Title: Arabidopsis thaliana Nucleolar complex-associated protein 2 (NOC2)

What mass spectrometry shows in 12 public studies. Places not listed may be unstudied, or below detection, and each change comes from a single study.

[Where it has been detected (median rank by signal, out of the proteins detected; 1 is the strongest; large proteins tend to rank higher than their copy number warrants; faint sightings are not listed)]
mature pollen — #1900 of 3700 (1 study)
cell suspension culture — #2300 of 4800 (1 study)
seedling — #3800 of 6100 (1 study)
root — #4500 of 7600 (3 studies, 2800 to 5000)
whole plant — #6900 of 10000 (1 study)

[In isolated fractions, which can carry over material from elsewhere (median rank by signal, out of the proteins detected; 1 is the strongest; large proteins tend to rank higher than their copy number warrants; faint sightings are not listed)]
inflorescence, nuclei-enriched extract — #930 of 3200 (1 study)
cell suspension culture, soluble fraction — #1700 of 6000 (1 study)

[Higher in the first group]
leaves of mature rosette of Arabidopsis thaliana | ciaf1-1 mutant vs wild type Col-0 | 1.4x (n=2)

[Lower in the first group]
seeds of Arabidopsis thaliana accession Cvi-0 | imbibed (48 h) vs after-ripened seeds, monosomal fraction | quantified only in Cvi AR mono (n=3)
Arabidopsis thaliana cell suspension cultures | light-grown vs dark-grown | 1.7x (n=4)

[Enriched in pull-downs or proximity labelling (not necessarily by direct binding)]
anti-FLAG immunoprecipitates from crosslinked nuclei of Arabidopsis thaliana seedlings | VRN1-FLAG line #37 IP vs IP in wild type without the transgene | 9.8x (n=2)